== Nhp2 H/ACA ribonucleoprotein complex subunit 2, Mus musculus ==

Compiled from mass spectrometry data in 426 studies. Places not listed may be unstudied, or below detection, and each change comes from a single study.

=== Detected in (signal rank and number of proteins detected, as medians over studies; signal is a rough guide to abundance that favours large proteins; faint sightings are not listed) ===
* naive CD8+ T cells — #420 of 4700 (2 studies, 360 to 470)
* marginal zone B cells — #470 of 4900 (1 study)
* splenic marginal zone B cells — #480 of 4900 (1 study)
* CGR8 cells — #670 of 6000 (1 study)
* small cell lung cancer cells — #760 of 5700 (1 study)
* J774A.1 cells — #790 of 5900 (1 study)
* preCFU-E bone marrow progenitors — #720 of 4400 (1 study)
* preMegE bone marrow progenitors — #720 of 4200 (1 study)
* Hoxb8 progenitor cells — #790 of 4800 (1 study)
* CD8+ T cells — #930 of 6500 (15 studies, middle half 680 to 1300)
* orthotopic ovarian tumor — #370 of 930 (1 study)
* hematopoietic progenitor cells — #1000 of 6600 (1 study)
* CD4+ T cells — #1000 of 6100 (9 studies, middle half 710 to 1600)
* pancreatic cancer cells — #1100 of 7100 (1 study)
* spleen B cells — #1000 of 5900 (2 studies, 890 to 1200)
* hepatocytes — #1100 of 6600 (3 studies, 1000 to 5000)
* liver-recruited macrophages — #930 of 4600 (1 study)
* Hepa 1-6 cells — #1100 of 6100 (2 studies, 400 to 1800)
* embryonic stem cells — #980 of 5000 (25 studies, middle half 810 to 1500)
* Neuro-2a cells — #1200 of 6900 (3 studies, 600 to 1900)
* fetal liver HSPCs — #890 of 3800 (1 study)
* natural killer cells — #1000 of 4600 (2 studies, 740 to 1200)
* glomerulus — #960 of 4200 (3 studies, 910 to 2400)
* muscle stem cells — #1200 of 5900 (2 studies, 860 to 1500)
* renal proximal tubule cells — #690 of 2000 (1 study)
* tenocytes — #1200 of 6200 (1 study)
* IMG microglial cells — #1400 of 7700 (2 studies, 880 to 1900)
* blood progenitor cells — #1500 of 8300 (1 study)
* γδT17 cells — #1300 of 6100 (1 study)
* B cells — #1300 of 6000 (3 studies, 1200 to 3900)
* kidney medullary cells — #1100 of 4200 (1 study)
* intestinal epithelial cells — #1400 of 7300 (1 study)
* Pfa1 embryonic fibroblasts — #740 of 1900 (1 study)
* pluripotent stem cells — #1400 of 7000 (1 study)
* activated B cells — #1500 of 7800 (2 studies, 1400 to 1600)
* BMA3.1A7 cells — #1400 of 5500 (1 study)
* spleen T cells — #1100 of 3300 (1 study)
* Pfa1 cells — #1200 of 4100 (1 study)
* leukemia stem cells — #1500 of 6100 (2 studies, 1000 to 1900)
* intestinal organoids — #1300 of 4600 (3 studies, 1200 to 1800)
* T cells — #1200 of 4000 (3 studies, 780 to 2700)
* retinal progenitor cells — #1300 of 4700 (1 study)
* LSK hematopoietic stem and progenitor cells — #760 of 1500 (1 study)
* Renca cells — #590 of 920 (1 study)
* cytotoxic T cells — #1600 of 6600 (5 studies, 1200 to 1700)
* TtT/GF cells — #880 of 2000 (1 study)
* splenic CD4+ T cells — #820 of 1700 (1 study)
* Hoxb8-FL cells — #1000 of 2600 (1 study)
* T-cell blasts — #1300 of 4100 (1 study)
* pre-B cells — #1200 of 3000 (2 studies, 780 to 1500)
* blood myeloid cells — #1600 of 6000 (1 study)
* gastruloids — #1500 of 5000 (1 study)
* spinal cord stem cell cultures — #1900 of 7700 (1 study)
* microglia — #1700 of 6100 (8 studies, middle half 940 to 3000)
* Ba/F3 cells — #1400 of 4300 (2 studies, 1200 to 1600)
* AML cells — #1600 of 5600 (1 study)
* mammary tumor cells — #1200 of 2800 (2 studies, 910 to 1400)
* naive CD4+ T cells — #1100 of 2300 (2 studies, 1000 to 1100)
* cancer-associated fibroblasts — #1700 of 5500 (1 study)
* primary myoblasts — #1600 of 5000 (2 studies, 1300 to 2000)
* neural stem cells — #1400 of 4000 (3 studies, 780 to 1900)
* bone marrow pro/pre-B cells — #1500 of 4200 (1 study)
* RAW264.7 cells — #1600 of 5100 (4 studies, 1100 to 3100)
* dentate gyrus granule cell layer — #1400 of 3700 (1 study)
* CT26 cells — #1000 of 2100 (1 study)
* peritoneal macrophages — #1900 of 6800 (1 study)
* CLU177 cells — #1500 of 4100 (1 study)
* bEnd.3 cells — #1700 of 5300 (2 studies, 1500 to 1900)
* GT1-7 cells — #1500 of 4200 (1 study)
* embryonic fibroblasts — #1700 of 5500 (21 studies, middle half 1300 to 2600)
* BV-2 cells — #1800 of 6100 (4 studies, 910 to 3900)
* spleen — #1900 of 6800 (10 studies, middle half 1100 to 3000)
* blastocyst — #1500 of 4200 (1 study)
* head — #1800 of 5800 (1 study)
* paw skin — #2000 of 6900 (2 studies)
* RIL-175 cells — #1100 of 1900 (1 study)
* immortalized bone marrow-derived macrophages — #1600 of 4400 (5 studies, 930 to 2300)
* LM3 cells — #1900 of 5800 (1 study)
* small intestine — #2000 of 6900 (1 study)
* AML12 cells — #1600 of 4100 (3 studies, 880 to 1600)
* mast cells — #2000 of 6600 (1 study)
* somites — #2200 of 7500 (1 study)
* Y1 cells — #1500 of 3400 (1 study)
* macrophages — #1900 of 5500 (2 studies, 1500 to 2300)
* posterior presomitic mesoderm — #2200 of 7400 (1 study)
* splenic red pulp macrophages — #2000 of 6400 (1 study)
* NCU10K cells — #1500 of 3600 (1 study)
* MutuDC cells — #2100 of 6400 (1 study)
* anterior presomitic mesoderm — #2300 of 7500 (1 study)
* activated splenocytes — #1900 of 5000 (1 study)
* dorsal root ganglion — #2500 of 8800 (2 studies)
* embryo — #2000 of 5700 (1 study)
* C2C12 myotubes — #2000 of 5400 (2 studies, 1700 to 2300)
* neocortex — #2000 of 5100 (1 study)
* peritoneal exudate cells — #1900 of 4700 (1 study)
* Th2 cells — #2300 of 7200 (2 studies, 1200 to 3400)
* cultured microglia — #2400 of 7000 (1 study)
* podocytes — #1700 of 3500 (1 study)
* bone marrow monocytes — #1800 of 4100 (1 study)
* brain endothelial cells — #2000 of 4900 (2 studies, 1700 to 2300)
* cardiac outflow tract — #2300 of 6200 (1 study)
* ovary — #2400 of 6900 (2 studies, 1800 to 2900)
* C2C12 cells — #2200 of 6100 (2 studies, 1700 to 2700)
* muscle satellite cells — #1500 of 2700 (1 study)
* pancreatic cancer organoids — #2100 of 5100 (1 study)
* B16-F10 cells — #2500 of 7400 (1 study)
* mIMCD-3 cells — #2100 of 5100 (2 studies, 1600 to 2500)
* pancreas — #2500 of 7400 (2 studies, 1300 to 3800)
* pancreatic epithelial cells — #2200 of 5400 (1 study)
* skin fibroblasts — #2200 of 5400 (1 study)
* neuroblastoma tumor — #2700 of 8200 (2 studies, 1600 to 3900)
* LLC cells — #2200 of 5500 (1 study)
* hematopoietic stem cells — #2200 of 5100 (2 studies, 780 to 3500)
* Hoxb8-derived neutrophils — #1900 of 3900 (1 study)
* lineage-negative bone marrow cells — #1900 of 4000 (1 study)
* Th17 cells — #2100 of 4600 (2 studies, 1000 to 3100)
* bone marrow inflammatory monocytes — #2500 of 6700 (1 study)
* lung — #2500 of 6300 (7 studies, 560 to 4800)
* pelvis — #2400 of 6100 (1 study)
* osteoclasts — #1800 of 3400 (1 study)
* circle of Willis — #2000 of 4000 (1 study)
* lymph node T cells — #2600 of 7000 (1 study)
* jejunum — #2800 of 7600 (2 studies, 1900 to 3600)
* glomerular endothelial cells — #2000 of 4000 (1 study)
* retina — #2100 of 4500 (7 studies, 1200 to 2900)
* alveolar macrophages — #2000 of 4000 (1 study)
* tendon — #1900 of 3600 (1 study)
* NIH-3T3 cells — #2300 of 5300 (6 studies, 1400 to 2600)
* forearm bone — #2600 of 6400 (1 study)
* MEF cells — #2300 of 5100 (1 study)
* fibroblasts — #2600 of 6400 (2 studies, 1300 to 3900)
* femur — #2500 of 6200 (1 study)
* gastric epithelial cells — #2100 of 4400 (1 study)
* pancreatic islets — #2800 of 7200 (4 studies, 1700 to 3800)
* calvarial osteoblasts — #2300 of 4800 (1 study)
* sublingual gland — #2000 of 3900 (1 study)
* mesangial cells — #1900 of 3500 (1 study)
* neural retina — #2400 of 5300 (1 study)
* immortalized macrophages — #2300 of 4900 (1 study)
* skin — #2500 of 5500 (2 studies, 1800 to 3100)
* forepaw — #2000 of 3500 (1 study)
* morula — #2200 of 4300 (2 studies, 970 to 3400)
* thymus — #3000 of 7900 (2 studies, 1600 to 4400)
* prostate — #1900 of 3100 (2 studies, 1700 to 2000)
* colon epithelium (Mus musculus with Citrobacter rodentium) — #2700 of 6300 (1 study)
* heart left ventricle — #2400 of 5100 (1 study)
* colon epithelial cells — #2600 of 5800 (4 studies, 1600 to 5300)
* hepatoma cells — #3200 of 8600 (1 study)
* astrocytes — #2800 of 6800 (2 studies, 2100 to 3500)
* stomach — #3100 of 8000 (2 studies, 3000 to 3200)
* small intestine epithelium — #2400 of 4900 (1 study)
* cortical neurons — #2700 of 6000 (3 studies, 2100 to 5300)
* colon — #3000 of 7500 (5 studies, 2400 to 5600)
* cecum — #2300 of 4200 (1 study)
* cortical cultures (Mus musculus with Human alphaherpesvirus 1) — #2300 of 4100 (1 study)
* induced regulatory T cells — #2200 of 3800 (1 study)
* 3T3-L1 adipocytes — #1900 of 3000 (1 study)
* liver — #2600 of 5300 (55 studies, middle half 2000 to 3300)
* back skin — #2200 of 3600 (1 study)
* spinal cord macrophages — #3300 of 8400 (1 study)
* iKras PDAC cells — #2600 of 5100 (1 study)
* heart — #2700 of 5500 (3 studies, 1800 to 2800)
* cortical cultures — #2400 of 4200 (1 study)
* Hoxb8-derived macrophages — #2700 of 5100 (2 studies, 2000 to 3300)
* bone marrow neutrophils — #2400 of 4000 (3 studies, 2100 to 2700)
* cortical GFP-negative cells — #2600 of 4700 (1 study)
* intestine — #3400 of 7800 (2 studies, 1800 to 4900)
* kidney — #3100 of 6600 (9 studies, middle half 2600 to 3900)
* hippocampal CA pyramidal cell layer — #2300 of 3800 (1 study)
* submandibular gland — #2400 of 3900 (1 study)
* spermatocytes — #3200 of 7000 (1 study)
* thoracic aorta — #3400 of 7900 (1 study)
* E0771 cells — #3000 of 6000 (1 study)
* spermatogonia — #3000 of 5900 (2 studies, 2900 to 3000)
* brown adipose tissue — #2800 of 5300 (6 studies, 1800 to 4000)
* distal colon — #3100 of 6000 (1 study)
* ileum — #3100 of 6100 (1 study)
* gonadal white adipocytes — #3500 of 7600 (1 study)
* lung neutrophils — #2600 of 4200 (1 study)
* skeletal muscle — #3300 of 6500 (3 studies, 2900 to 5700)
* MH22a cells — #3300 of 6300 (1 study)
* cardiomyocytes — #3200 of 5800 (2 studies, 3000 to 3400)
* blood basophils — #2600 of 3700 (1 study)
* cerebellum — #3400 of 6600 (3 studies, 1900 to 3900)
* round spermatids — #3100 of 5200 (1 study)
* lung tumor — #3000 of 5000 (2 studies, 2700 to 3400)
* activated CD4+ T cells — #2900 of 4600 (2 studies, 2800 to 3000)
* hypothalamus — #3600 of 7100 (2 studies, 3600 to 3700)
* calvaria — #2900 of 4600 (1 study)
* cerebral cortex — #3400 of 6300 (1 study)
* proximal colon — #3400 of 5900 (1 study)
* testis — #4200 of 9500 (2 studies, 4100 to 4400)
* pericytes — #3100 of 5000 (1 study)
* liver sinusoidal endothelial cells — #3600 of 6500 (1 study)
* forebrain excitatory neurons — #3100 of 4700 (1 study)
* preosteoclasts — #3300 of 5600 (1 study)
* hippocampus — #3400 of 5500 (4 studies, 2900 to 3800)
* primary neurons — #4400 of 9200 (1 study)
* peritoneal mast cells — #3100 of 4700 (1 study)
* epididymal white adipose tissue — #3700 of 6100 (2 studies, 3100 to 4300)
* hippocampal neurons — #4300 of 8000 (1 study)
* striatum — #3400 of 5100 (2 studies, 3100 to 3800)
* B16 cells — #3600 of 5600 (1 study)
* lung fibroblasts — #4200 of 7100 (1 study)
* bone marrow-derived macrophages — #4000 of 6300 (6 studies, 2900 to 4400)
* subcutaneous adipose tissue — #4800 of 8700 (1 study)
* visceral adipose tissue — #4800 of 8700 (1 study)
* brain — #4300 of 6700 (13 studies, middle half 4000 to 4400)
* diaphragm — #4300 of 6100 (1 study)
* N9 microglia — #4400 of 6300 (1 study)
* ML-1 cells — #4700 of 7100 (1 study)
* kidney glomerulus — #6000 of 8800 (1 study)
* thalamus — #6100 of 8800 (1 study)
* glomeruli — #6600 of 9700 (1 study)

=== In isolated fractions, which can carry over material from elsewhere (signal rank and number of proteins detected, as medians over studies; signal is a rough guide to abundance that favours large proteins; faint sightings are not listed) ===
* Neuro-2a cells, insoluble fraction — #140 of 800 (1 study)
* embryonic stem cells, nucleus — #400 of 4200 (3 studies, 250 to 630)
* pluripotent stem cells, chromatin — #480 of 5600 (1 study)
* C2C12 cells, nucleus — #520 of 5800 (1 study)
* liver, pericentric heterochromatin — #390 of 2100 (1 study)
* embryonic stem cells, mitotic chromosomes — #510 of 3100 (1 study)
* bone marrow, cytoplasm — #990 of 7300 (1 study)
* iKras PDAC cells, RNA-bound proteins (OOPS interface) — #590 of 2200 (1 study)
* embryonic stem cells, chromatin — #760 of 3500 (4 studies, 220 to 1300)
* embryonic stem cells, nuclear extract — #750 of 3200 (2 studies, 740 to 760)
* liver, nucleus — #800 of 2800 (1 study)
* stem cells, chromatin — #1100 of 4300 (1 study)
* bone marrow, membranes — #1600 of 8500 (1 study)

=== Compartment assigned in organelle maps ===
* nucleus, non-chromatin — E14TG2a cells

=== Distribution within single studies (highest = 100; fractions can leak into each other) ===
* liver pericentric heterochromatin 100, liver nucleus 33, brain nucleus 10, brain pericentric heterochromatin 10
* microglia 100, BV-2 cells 50, cultured microglia 20
* liver 100, kidney 67, brain 49
* paw skin 100, dorsal root ganglion 83, dorsal spinal cord 32, sciatic nerve 26
* fractions of neural stem cells: nucleus 100, whole 16, cytosol 13
* fractions of 4T1 cells: 2800 g pellet 100, small extracellular vesicles 63, large extracellular vesicles 50, blebbisomes 38

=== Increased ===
* blastocysts from C57BL/6J female x PWK/PhJ male mice, cultured in vitro from 8-cell embryos vs full-grown oocytes of C57BL/6J female mice | blastocyst vs full-grown oocyte | 9.5x (n=2)
* heart tissue of mice | heterozygous Chchd10 mutant knock-in vs wild type | 1.4x (n=4)
* liver of male C57BL/6 mice | NPLC0393 vs no NPLC0393, both with CCl4 | 1.6x (n=3)
* cultured primary mouse mast cells | IgE and IL-4 vs untreated | 1.6x (n=4)
* CD11b-positive microglia isolated from cerebrum of mice | APP NL-G-F knock-in vs wild type, 12 months old | 1.7x (n=3)
* mouse NIH-3T3 fibroblasts | valinomycin vs vehicle | quantified only in Valinomycin (n=3)
* right ventricle of mice | Pkp2 conditional knockout vs control | 1.6x (n=5)

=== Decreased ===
* splenic follicular B cells from mice, sorted and activated in culture with anti-IgM and IL-4 for 24 h | Myc knockout vs control | 2.6x (n=3)
* membrane fraction of bone marrow cells from INR leukemic mice co-cultured with bone marrow endothelial cells | Compound 27 Elovl1 inhibitor (7 days) vs vehicle | 1.5x (n=3)
* CD8+ T cells from wild-type mice | CD3/CD28 stimulation for 48 h vs not stimulated, Foxk1 knockout | 2.6x (n=4)
* epiblast-like cells differentiated for 48 h from mouse J1 embryonic stem cells vs naive mouse J1 embryonic stem cells cultured in 2i/LIF | epiblast-like cells (48 h differentiation) vs naive embryonic stem cells, both wild type | 1.6x (n=3)
* hippocampus of 10-week-old male mice | CMTR1 conditional knockout (Emx1-Cre) vs wild type | 1.4x (n=4)
* neutrophils differentiated from mouse Hoxb8 cells for 4 days vs mouse Hoxb8 cell-derived progenitors, before differentiation | day 4 neutrophils vs day 0 progenitors, control cells | 2.6x (n=3)
* mini-gut organoids grown from mouse Lgr5+ intestinal stem cells in Matrigel | differentiated enterocyte-like state (Wnt inhibition with IWP-2) vs crypt-like state (Wnt stimulation with CHIR99021) | 1.9x (n=3)
* mini-gut organoids grown in Matrigel from mouse Lgr5+ intestinal stem cells | differentiated (Wnt inhibition, IWP-2) vs crypt-like (Wnt stimulation, CHIR99021) | 1.9x (n=3)
* kidney of C57BL/6J mice | 4 weeks vs 1 week of age | 1.7x (n=10)
* liver of male C57BL/6 mice | CCl4 vs olive oil control | 1.5x (n=3)
* mouse macrophages in culture | Neisseria OMVs (50 µg/mL, 24 h) vs PBS | 1.5x (n=3)
* macrophages differentiated in culture from mouse Hoxb8 progenitors with M-CSF | poly(I:C) (10 µg/ml, 24 h) vs untrained | 1.6x (n=4)
* oocytes isolated from mouse ovaries | postnatal day 5 vs day 2 | 3.8x (n=6)
* pancreatic islets of female mice | beta-cell Vps41 knockout vs floxed control | 1.6x (n=3)
* primary hepatocytes isolated from liver of adult male C57BL/6NTac mice and 2D-cultured vs liver of adult male C57BL/6NTac mice | 24 h 2D culture of primary hepatocytes vs whole liver | 1.8x (n=8)
* primary myoblasts isolated from mouse gastrocnemius muscle and expanded in culture | ERK inhibitor (24 h) vs DMSO | 1.6x (n=3)
* sorted male germ cells from mouse testis | early pachytene vs zygotene spermatocytes | 1.5x (n=3)
* sorted male germ cells from mouse testis | early diplotene vs late pachytene spermatocytes | quantified only in Late pachytene (n=3)
* flow-sorted splenic CD4+ T cells from Plasmodium chabaudi-infected mice at day 6 of infection | activated (CD11a-positive) vs control (CD11a-negative) CD4+ T cells, in wild-type mice | 2.2x (n=3)
* flow-sorted splenic CD4+ T cells from Plasmodium chabaudi-infected mice at day 6 of infection | activated (CD11a-positive) vs control (CD11a-negative) CD4+ T cells, in P2rx7 knockout mice | 2.3x (n=3)

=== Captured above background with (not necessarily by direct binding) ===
* EU-RNA click-chemistry pull-downs from mouse embryonic stem cells | EU-labelled vs no-EU control, 0 h of NANOG degradation | 2.9x (n=3)
* EU-RNA click-chemistry pull-downs from mouse embryonic stem cells | EU-labelled vs no-EU control, 2 h of NANOG degradation | quantified only in EU 2 h (n=3)
* EU-RNA click-chemistry pull-downs from mouse embryonic stem cells | EU-labelled vs no-EU control, 6 h of NANOG degradation | 3.5x (n=3)
* streptavidin pull-downs from mouse embryonic stem cells | mTurbo-RBM7 (10 min biotin) vs untagged cells (10 min biotin) | quantified only in RBM7 10 min (n=3)
* pull-downs from nucleolar fractions of livers of wild-type mice vs pull-downs from pooled nucleoplasmic and nucleolar fractions of livers of wild-type mice | BMAL1 pull-down vs IgG, nucleolar fraction at ZT8 | 4x (n=4)
* pull-downs from nucleolar fractions of livers of wild-type mice vs pull-downs from pooled nucleoplasmic and nucleolar fractions of livers of wild-type mice | BMAL1 pull-down vs IgG, nucleolar fraction at ZT20 | 3.4x (n=4)

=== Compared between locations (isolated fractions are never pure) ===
* Mus musculus | brain capillary fraction vs whole brain lysate | 2.8x higher (n=4)
* Mus musculus | isolated brain endothelial cells vs full brain tissue | 3.2x higher (n=4)
* Mus musculus | GFP-positive interneurons vs GFP-negative cells, both sham | 2x higher (n=6)
* Mus musculus | dentate gyrus granule cells vs CA pyramidal cells | 2.8x higher (n=2)
* Mus musculus | dorsal spinal cord vs dorsal root ganglia | 2.5x lower (n=6)
* FACS-sorted cells from mouse embryonic stem cell-derived gastruloids | RFP-positive vs reporter-negative cells | 1.9x lower (n=3)
* Mus musculus | villi vs crypts, both pair-fed | 1.7x lower (n=7)
* Mus musculus | kidney vs brain | 1.4x higher (n=2)
* Mus musculus nuclear extract | kidney vs liver, ZT4 | 1.9x lower (n=3)
* Mus musculus nuclear extract | kidney vs liver, ZT10 | 2.6x lower (n=3)
* Mus musculus | liver vs brain | 2x higher (n=2)
* Mus musculus nuclear extract | lung vs liver, ZT7 | 3.1x lower (n=3)
* mouse neural stem cells | nucleus vs whole cell input | 6.4x higher (n=4)
* mouse neural stem cells | nucleus vs cytosol | 7.4x higher (n=4)
* Mus musculus T-cell blasts | TIS vs parental cell lysate | 32x lower (n=3)
* Mus musculus T-cell blasts | TIS vs parental cell lysate | 110x lower (n=3)
* Mus musculus T-cell blasts | exosomes vs parental cell lysate | 6.1x lower (n=3)

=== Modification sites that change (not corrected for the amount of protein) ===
* S11 phosphorylation (Q9CRB2): mouse 3T3-L1 adipocytes differentiated in culture | dexamethasone vs untreated, both insulin-stimulated | 2.4x higher (n=4)
* S11 phosphorylation (Q9CRB2): mouse Ba/F3 pro-B cells expressing JAK2 | JAK2 V617F vs wild-type JAK2, both untreated | quantified only in V617F untreated (n=4)
* S11 phosphorylation (Q9CRB2): mouse Ba/F3 pro-B cells expressing JAK2 | ruxolitinib and EPO vs EPO alone, wild-type JAK2 | 2x lower (n=4)
* S19 phosphorylation (Q9CRB2): mouse Ba/F3 pro-B cells expressing JAK2 | EPO vs untreated, wild-type JAK2 | 1.7x higher (n=4)
* S19 phosphorylation (Q9CRB2): mouse embryonic stem cells grown in SILAC medium | etoposide (0.5 µM, 4 h) vs untreated | 3.3x higher (n=2)